LOC100803114 (Peroxidase) in Glycine max

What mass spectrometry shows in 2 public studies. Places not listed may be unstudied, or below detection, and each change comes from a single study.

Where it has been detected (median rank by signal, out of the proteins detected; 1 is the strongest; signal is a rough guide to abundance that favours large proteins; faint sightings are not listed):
• root | #3600 of 5500 (1 study)

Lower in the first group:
• 50 mM CaCl2 vs water — radicles of germinating soybean seeds — 2.6-fold (n=3)
• flooding (2 days) vs non-flooded, in wild type — roots including hypocotyl of 4-day-old soybean seedlings, cultivar Enrei — 2-fold (n=3)